**DYNC2I2 Cytoplasmic dynein 2 intermediate chain 2 in Homo sapiens**

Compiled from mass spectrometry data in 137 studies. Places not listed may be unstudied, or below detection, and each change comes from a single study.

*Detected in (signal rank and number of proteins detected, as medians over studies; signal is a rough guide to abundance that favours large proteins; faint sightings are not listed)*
  glioma stem cells [#1900 of 7000 (1 study)]
  nasal epithelium ALI culture [#1900 of 4300 (1 study)]
  nasal epithelium ALI culture (Homo sapiens with Severe acute respiratory syndrome coronavirus 2) [#2000 of 4300 (1 study)]
  germinal vesicle oocytes [#2500 of 6000 (1 study)]
  bronchial epithelial cells [#2000 of 3700 (1 study)]
  EGI-1 cells [#2900 of 5800 (1 study)]
  blastocyst [#2900 of 5800 (1 study)]
  1321N1 cells [#4100 of 11000 (1 study)]
  AsPC-1 cells [#3300 of 6700 (1 study)]
  Ishikawa cells [#3400 of 6800 (1 study)]
  Flp-In 293 cells [#3900 of 7700 (1 study)]
  T47D cells [#3500 of 5900 (1 study)]
  HT-1080 cells [#4200 of 8200 (1 study)]
  H1299 cells [#4100 of 7500 (2 studies, 3600 to 4500)]
  HEK293T cells [#4100 of 7600 (13 studies, middle half 3500 to 4500)]
  HEK293 cells [#4400 of 8700 (7 studies, 1800 to 5300)]
  PANC-1 cells [#4400 of 8500 (2 studies, 3400 to 5300)]
  HMC3 cells [#4300 of 8200 (1 study)]
  placenta barrier model [#4100 of 7200 (1 study)]
  A549 cells [#4300 of 8000 (6 studies, 3600 to 6100)]
  HEK293 Flp-In cells [#4500 of 8400 (1 study)]
  Flp-In T-REx 293 cells [#4500 of 8300 (1 study)]
  T-REx-293 cells [#4800 of 8900 (1 study)]
  testis [#3800 of 5700 (1 study)]
  NCI-H2030 cells [#4500 of 7900 (1 study)]
  SH-SY5Y cells [#4800 of 8400 (5 studies, 4400 to 5900)]
  HAP1 cells [#4800 of 8600 (3 studies, 4300 to 5200)]
  U2OS cells [#4900 of 8700 (3 studies, 3600 to 6900)]
  D283 Med cells [#5200 of 9600 (1 study)]
  IMR-90 cells [#4600 of 7500 (1 study)]
  BLM cells [#4700 of 7700 (1 study)]
  A2780 cells [#4600 of 7600 (2 studies, 4200 to 5100)]
  MDA-MB-231 cells [#4500 of 7000 (2 studies, 4300 to 4600)]
  valve interstitial cells [#4700 of 7600 (1 study)]
  MFM223 and MDA-MB-231 cells [#4500 of 6900 (1 study)]
  HCT116 cells [#5100 of 8700 (5 studies, 4600 to 5800)]
  PC-3 cells [#5400 of 9000 (1 study)]
  K562 cells [#4900 of 7400 (4 studies, 2500 to 5600)]
  Jurkat cells [#5000 of 7600 (6 studies, 2800 to 5300)]
  A375 cells [#5200 of 8100 (3 studies, 4000 to 5600)]
  cancer cell lines [#5000 of 7300 (1 study)]
  lymphoma cell lines [#5600 of 9100 (1 study)]
  MIA PaCa-2 cells [#5100 of 7800 (2 studies, 4600 to 5600)]
  HaCaT cells [#5300 of 8100 (2 studies, 4500 to 6000)]
  OV81.2 cells [#5000 of 7200 (1 study)]
  MCF-7 cells [#5200 of 7800 (7 studies, 3800 to 5800)]
  induced pluripotent stem cells [#5200 of 7900 (4 studies, 2900 to 6400)]
  BE(2)-C cells [#5100 of 7400 (1 study)]
  Huh7 cells [#6100 of 10000 (2 studies, 6000 to 6200)]
  iPSC-derived dopaminergic neurons [#5700 of 8800 (1 study)]
  NCI-H660 cells [#6100 of 9500 (1 study)]
  cultured cancer cells [#5800 of 8300 (1 study)]
  LS180 cells [#6600 of 11000 (1 study)]
  LNCaP cells [#6000 of 8800 (1 study)]
  iPSC-derived cardiomyocytes [#7000 of 11000 (1 study)]
  prostate cancer cells [#6500 of 9600 (1 study)]
  SK-MEL-28 cells [#7000 of 11000 (1 study)]
  colorectal tumor [#6800 of 10000 (1 study)]
  Merkel cell carcinoma xenograft tumor (Homo sapiens with Mus musculus) [#7500 of 11000 (1 study)]

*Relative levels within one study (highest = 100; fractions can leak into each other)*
  T47D cells 100, CAL-51 cells 84, MCF7 cells 74, MDA-MB-157 cells 61, down to HCC38 cells 53
  HCC2157 cells 100, MDA-MB-453 cells 97, BT-549 cells 85, MDA-MB-231 cells 75, down to HCC1937 cells 45
  Jurkat cells 100, A3 cells 100, KARPAS-45 cells 95, MOLT-3 cells 85, down to COG-LL-355h cells 38
  HLF cells 100, HLE cells 73, HuH-6 cells 43, PH5CH hepatocytes 32, down to HepG2 cells 3
  AsPC-1 cells 100, MIA PaCa-2 cells 22, Panc 10.05 cells 20, PANC-1 cells 6, down to HPAC cells 5
  HLF cells 100, HLE cells 73, Huh-6 cells 43, PH5CH cells 32, down to HepG2 cells 3

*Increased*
  adrenocortical tumour vs normal adrenal tissue [adrenal gland tissue from children]: 1.8× (n=32)
  FLAG-UPF3A overexpression vs wild type [human HEK293 cells]: quantified only in UPF3A overexpression (n=4)
  MG132 (from 2 h after infection) vs no MG132, in vaccinia virus infection at 12 h [human HFFF-TERT fibroblasts]: 1.5× (n=3)
  chronic BRAF-inhibitor resistant vs parental, both DMSO-treated [human K029A melanoma cells]: 1.3× (n=3)
  pitavastatin plus GGPP vs pitavastatin alone, in BRAF-inhibitor resistant cells [human K029A melanoma cells]: 1.4× (n=3)
  large cell neuroendocrine carcinoma vs adenocarcinoma [early-stage non-small cell lung cancer tumours]: 1.5× (n=10)
  KANSL2 overexpression vs empty-vector control [human NCI-H929 multiple myeloma cells]: 1.4× (n=4)

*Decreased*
  vemurafenib (24 h) vs untreated [human A375 melanoma cells]: 1.9× (n=3)
  riboflavin-deficient vs 1 µM riboflavin medium, 144 h [human A375 melanoma cells]: 1.8× (n=5)
  CR-1-31-B (10 nM, 36 h) vs DMSO [human A375 melanoma cells]: 1.8× (n=4)
  CR-1-31-B (10 nM, 36 h) vs DMSO [BRAF-inhibitor-resistant human A375R melanoma cells selected with PLX4032]: 2.1× (n=4)
  gefitinib (48 h) vs untreated, both with BCL6 siRNA [human A431 epidermoid carcinoma cells]: 1.8× (n=3)
  covalent PIN1 inhibitor CL41 vs DMSO [cultured human cells]: 1.8× (n=2)
  covalent PIN1 inhibitor CL71 vs DMSO [cultured human cells]: 1.4× (n=2)
  Torin plus ATR inhibitor vs Torin alone [cultured human cells (FamC set)]: 1.4× (n=4)
  Torin plus ATR inhibitor vs Torin alone [cultured human cells (FamB set)]: 1.4× (n=4)
  STIL vs FOXJ1-negative epithelium [laser-microdissected epithelial cells from human fallopian tube lesions and high-grade serous carcinoma]: 1.8× (n=8)
  chronic heat stress 39 °C for 1 day vs 37 °C, wild type [human HEK293T cells]: 1.6× (n=3)
  chronic heat stress 39 °C for 4 days vs 37 °C, wild type [human HEK293T cells]: 2.3× (n=3)
  chronic heat stress 39 °C for 1 day vs 37 °C, Hsp90α knockout [human HEK293T cells]: 2.1× (n=3)
  chronic heat stress 39 °C for 4 days vs 37 °C, Hsp90α knockout [human HEK293T cells]: 2.4× (n=3); this study has 2 more such comparisons
  narciclasine (24 h) vs DMSO [human HMC3 microglial cells]: 2× (n=3)
  Torin2 (24 h) vs DMSO [human HMC3 microglial cells]: 3.2× (n=3)
  PHD2 and GSTP1 double knockout vs control [human HT29 colorectal cancer cells]: quantified only in Control (n=3)
  10 mM FAC with copper vs untreated [human Huh7 hepatoma cells]: 1.7× (n=4)
  replicative senescent vs proliferative [NP-40-soluble fraction of human IMR90 lung fibroblasts]: 1.6× (n=4)
  Inflachromene (5 days) vs untreated [proliferative early-passage human IMR90 lung fibroblasts]: 2.6× (n=3)
  DMAG-17 (3 days) vs untreated [proliferative early-passage human IMR90 lung fibroblasts]: 5.8× (n=3)
  serum starvation (0.01% FBS, 1 day) vs complete medium [proliferative early-passage human IMR90 lung fibroblasts]: 1.7× (n=3)
  hydrogen peroxide (2 h, lysed 24 h later) vs untreated [proliferative early-passage human IMR90 lung fibroblasts]: 1.5× (n=3)
  day 1 vs day 0 of neuronal differentiation [H9 human embryonic stem cells differentiating into induced neurons by NGN2 induction]: 1.3× (n=2)
  day 2 vs day 0 of neuronal differentiation [H9 human embryonic stem cells differentiating into induced neurons by NGN2 induction]: 1.4× (n=2)
  day 4 vs day 0 of neuronal differentiation [H9 human embryonic stem cells differentiating into induced neurons by NGN2 induction]: 1.3× (n=2)
  day 8 vs day 0 of neuronal differentiation [H9 human embryonic stem cells differentiating into induced neurons by NGN2 induction]: 1.3× (n=2)
  day 7 of neuronal induction vs undifferentiated iPSCs [human iPSC-derived cells carrying doxycycline-inducible NGN2, cultured feeder-free]: quantified only in iPSC (n=3)
  day 17 of differentiation vs day 0 [human induced pluripotent stem cells differentiated into keratinocytes in culture]: 2.5× (n=5)
  day 7 of neuronal differentiation vs undifferentiated iPSCs [human KOLF2.1J iPSCs differentiated into neurons in culture]: 4.7× (n=5)
  day 10 of neuronal differentiation vs undifferentiated iPSCs [human KOLF2.1J iPSCs differentiated into neurons in culture]: 4.3× (n=5)
  day 14 of neuronal differentiation vs undifferentiated iPSCs [human KOLF2.1J iPSCs differentiated into neurons in culture]: 110× (n=5)
  day 7 of differentiation vs day 0 iPSCs [human Ff-I01 iPSCs differentiated into hepatocyte-like cells in 2D culture]: 1.8× (n=3)
  day 9 of differentiation vs day 0 iPSCs [human Ff-I01 iPSCs differentiated into hepatocyte-like cells in 2D culture]: 1.7× (n=3)
  day 11 of differentiation vs day 0 iPSCs [human Ff-I01 iPSCs differentiated into hepatocyte-like cells in 2D culture]: 1.8× (n=3)
  day 13 of differentiation vs day 0 iPSCs [human Ff-I01 iPSCs differentiated into hepatocyte-like cells in 2D culture]: 2.5× (n=3); this study has 2 more such comparisons
  apical-out suspension culture vs Matrigel culture, both in differentiation medium for 6 days [human jejunal enteroids derived from adult stem cells]: quantified only in Matrigel enteroids (n=4)
  pitavastatin (24 h) vs DMSO, in BRAF-inhibitor resistant cells [human K029A melanoma cells]: 1.5× (n=3)
  LNCaP prostate cancer cells vs benign RWPE-1 cells, both in MEM [human LNCaP prostate cancer cells vs human RWPE-1 benign prostate epithelial cells]: 2.3× (n=3)
  compound T (48 h) vs DMSO [human LNCaP cells]: quantified only in LNCaP DMSO (n=3)
  day 15 of differentiation vs day 0, wild type [human LUHMES cells differentiated towards neurons in culture]: quantified only in WT day 0 (n=3)
  TGF-β1 vs untreated [human LX-2 hepatic stellate cell line lysates]: 1.6× (n=6)
  tamoxifen-resistant (TAMR) vs parental, both serum-starved and unstimulated [human MCF7 breast cancer cells]: 1.7× (n=3)
  palbociclib (7 days) vs DMSO, in serum-containing medium [human MDA-MB-231 breast cancer cells]: 1.6× (n=2)
  palbociclib (7 days) vs DMSO, serum-free medium for the last 24 h [human MDA-MB-231 breast cancer cells]: 1.6× (n=3)
  palbociclib (24 h) vs DMSO [human MM.1S multiple myeloma cells]: 2× (n=2)
  YKL-06-102 (24 h) vs DMSO [human MM.1S multiple myeloma cells]: 2× (n=2)
  E14 (1 µM, 18 h) vs DMSO [human MM.1S multiple myeloma cells]: 4.6× (n=4)
  IFN-γ (48 h) vs no IFN-γ, both with negative control siRNA [human NCI-H1944 lung adenocarcinoma cells]: 1.6× (n=3)
  IFN-γ (24 h) vs no IFN-γ, both with PTP4A1 siRNA [human NCI-H1944 lung adenocarcinoma cells]: 1.4× (n=3)
  IFN-γ (48 h) vs no IFN-γ, both with PTP4A1 siRNA [human NCI-H1944 lung adenocarcinoma cells]: 2.1× (n=3)
  CDS2 knockout vs control sgRNA [human NCI-H2030 lung cancer cells]: 1.6× (n=4)
  doxycycline-induced CDS2 knockout vs DMSO vehicle [human OMM2.5 uveal melanoma cells expressing Cas9 with a doxycycline-inducible CDS2 sgRNA]: 1.5× (n=3)
  JWJ-01-306 (5 days) vs DMSO [human pancreatic ductal adenocarcinoma cells]: 3.6× (n=3)
  compound T (48 h) vs DMSO [human PC3 cells]: 2× (n=3)
  day 3 vs day 0 of neuronal induction, 2D culture [human ReNcell neural stem cells differentiated into neurons]: 1.7× (n=2)
  day 8 vs day 0 of neuronal induction, 2D culture [human ReNcell neural stem cells differentiated into neurons]: 1.5× (n=2)
  day 18 vs day 0 of neuronal induction, 2D culture [human ReNcell neural stem cells differentiated into neurons]: 1.5× (n=2)
  12 h after enzymatic dissociation vs undissociated monolayer [human induced pluripotent stem cell-derived retinal pigment epithelium monolayers]: 1.6× (n=3)
  differentiation for 10 days vs undifferentiated, wild type [human SH-SY5Y neuroblastoma cells]: 1.7× (n=3)
  hypoxia vs normoxia, both at pH 6.4 [human SW1222 colorectal cancer cells]: 2.8× (n=3)
  acidic pH 6.4 vs pH 7.4, both in hypoxia [human SW1222 colorectal cancer cells]: 3.1× (n=3)

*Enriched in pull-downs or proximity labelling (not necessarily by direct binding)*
  GFP-NRBP1 pull-down vs wild-type cells (no GFP), both treated with 0.5 M sorbitol for 30 min [anti-GFP pull-downs from human HEK293 cells]: 2× (n=5, technical repeats)
  Halo-SAP25 del110-119 pull-down vs Halo alone [Halo-tag affinity purifications from transiently transfected human 293T cells]: quantified only in SAP25 del110-119 (n=3)
  Halo-SAP25 del21-40 pull-down vs Halo alone [Halo-tag affinity purifications from transiently transfected human 293T cells]: quantified only in SAP25 del21-40 (n=3)
  mouse anti-ITM2B pull-down vs mouse IgG control [anti-ITM2B immunoprecipitates from post-mortem human retina]: 94× (n=3, technical repeats)
  GFP-WDR34 full-length pull-down vs GFP alone [anti-GFP pull-downs from human hTERT-RPE1 WDR34-knockout cells stably expressing GFP-tagged proteins]: 12× (n=2)
  GFP-WDR34 wild type pull-down vs GFP alone [GFP-trap pull-downs from human RPE1 WDR34-knockout cells stably expressing GFP-tagged proteins, after DSP cross-linking]: 9.4× (n=3)
  GFP-WDR34 wild type pull-down vs GFP alone [GFP-Trap pull-downs from human RPE1 WDR34 knockout cells stably expressing GFP-tagged proteins]: 6.4× (n=2)

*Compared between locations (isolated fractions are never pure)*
  FOXJ1-positive vs FOXJ1-negative epithelium [laser-microdissected epithelial cells from human fallopian tube lesions and high-grade serous carcinoma]: 2.4× higher (n=25)
  HLE cells vs PH5CH hepatocytes [Homo sapiens]: 2.3× higher (n=3)